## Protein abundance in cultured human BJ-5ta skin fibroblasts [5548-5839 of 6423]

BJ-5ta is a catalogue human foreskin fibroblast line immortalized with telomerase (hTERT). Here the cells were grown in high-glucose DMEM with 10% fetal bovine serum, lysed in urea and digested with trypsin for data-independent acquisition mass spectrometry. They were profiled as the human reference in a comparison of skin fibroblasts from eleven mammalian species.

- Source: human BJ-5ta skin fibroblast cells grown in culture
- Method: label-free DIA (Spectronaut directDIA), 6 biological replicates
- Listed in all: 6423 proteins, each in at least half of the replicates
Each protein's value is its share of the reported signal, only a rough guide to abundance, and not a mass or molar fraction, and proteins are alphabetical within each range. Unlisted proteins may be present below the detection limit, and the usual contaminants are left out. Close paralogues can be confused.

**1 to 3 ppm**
- ABCB1
- ABL1
- ADAM17
- AFF4
- AGGF1
- AKAP1
- AKAP10
- ALKBH3
- ALKBH4
- AMACR
- AMZ2
- ANAPC5
- ANKRD40
- AP4B1
- AP5B1
- APLP2
- ARHGEF28
- ARRDC1
- ATF1
- ATF6
- ATF7
- ATG2A
- ATM
- ATPAF2
- B4GALT4
- B4GALT7
- BANP
- BAZ2A
- BET1L
- BOLA1
- BORCS6
- BPHL
- BRIP1
- C19orf12
- C1orf174
- C8orf88
- C9orf40
- CAAP1
- CARD19
- CARMIL1
- CCBE1
- CCDC91
- CCNA2
- CCPG1
- CDAN1
- CDC42SE1
- CDCA2
- CDS2
- CENPT
- CEP78
- CFAP97
- CGAS
- CHAC2
- CHCHD4
- CHN1
- CIBAR1
- CMC4
- COQ8B
- COQ9
- CRADD
- CROCC
- CRTC2
- CSNK1G3
- CTDNEP1
- CTDSP1
- CUEDC2
- DENND1A
- DHTKD1
- DHX33
- DHX40
- DOCK6
- DPH2
- DTWD1
- DUSP11
- ELP6
- ENSP00000363412.3
- ENSP00000419062.1
- ENSP00000431009.1
- ENSP00000447670.1
- ENSP00000485427.1
- EP300
- ETV6
- EVI5
- F8A1
- FAM162A
- FAM234A
- FANCD2
- FARS2
- FBLN5
- FBXL6
- FBXO28
- FUNDC2
- FXN
- GABARAP
- GATA2
- GCAT
- GDAP2
- GLCE
- GLI2
- GPR180
- GPR89A/GPR89B
- GPRIN1
- GTF2H3
- GTF2H4
- GTF2H5
- GTSE1
- HACE1
- HCLS1
- HDAC5
- HDAC6
- HFE
- HINT3
- HTATIP2
- ICAM5
- ID3
- IFIT2
- IFT20
- IGSF8
- ILRUN
- INA
- IQCB1
- ISG20L2
- ITFG2
- ITM2C
- KCNAB2
- KCNQ5
- KCTD21
- KDM1B
- KHDC4
- KITLG
- KLF16
- KLHDC2
- KLHL21
- LAYN
- LPIN1
- LYRM7
- LZTR1
- MACIR
- MAFF
- MAP2K7
- MED30
- MED9
- MIB1
- MIEF1
- MIS12
- MRPS26
- MTG1
- MTM1
- MTMR3
- NAA38
- NARS2
- NDUFA11
- NDUFAF5
- NEPRO
- NKIRAS1
- NOPCHAP1
- NPR2
- NTN4
- NUDT12
- NUP42
- NXT1
- ORC6
- PARP2
- PARP9
- PBLD
- PDF
- PDGFRA
- PDSS2
- PEX13
- PGM2L1
- PGPEP1
- PHF21A
- PHKA2
- PHYH
- PIGBOS1
- PIK3CD
- PJA1
- PKP4
- PNKD
- PNPLA2
- PNPLA8
- POLR3K
- POLRMT
- POP7
- POT1
- PPP1R37
- PPP3CC
- PRKRIP1
- PRR11
- PSMC3IP
- PTN
- PYROXD1
- RAB11FIP2
- RAB6B
- RAD51
- RAPGEF1
- RBKS
- RBSN
- RDH10
- RGS20
- RIGI
- RLIG1
- RMI2
- RNF167
- RNF220
- RSBN1
- RTTN
- RUFY3
- RYBP
- SCLT1
- SCO2
- SDE2
- SEPHS2
- SESN2
- SETD1A
- SETD2
- SGF29
- SH3BP2
- SH3BP5L
- SIAH1
- SIK3
- SIN3B
- SIRT5
- SIRT6
- SKA2
- SLC25A16
- SLC29A1
- SLC44A2
- SLC67A1
- SLC9A1
- SMC6
- SNX21
- STARD3NL
- STK17B
- SUPT7L
- SURF2
- SYVN1
- TAMM41
- TBL1X
- TCF20
- TCF4
- TDP1
- TFDP1
- TK2
- TMBIM1
- TMEM201
- TMEM63A
- TMEM70
- TOM1L1
- TOP3A
- TPST1
- TRAF7
- TRIAP1
- TRIM14
- TRIM38
- TRIM65
- TRIT1
- TRMT11
- TRNAU1AP
- TSPAN13
- TSPAN14
- TTPAL
- TXNIP
- UBE2D1
- UBE2J2
- UCKL1
- UNG
- UXS1
- UXT
- VEPH1
- VGLL3
- WASHC2C
- WBP2
- WDR62
- WDR91
- WIPI1
- YEATS2
- ZCCHC17
- ZCCHC3
- ZCCHC4
- ZFYVE1
- ZFYVE21
- ZNF22
- ZNF24
- ZNF318
- ZNF320/ZNF845
- ZNF384
- ZNF512B
- ZNF516
- ZNF687
- ZNF703
- ZWINT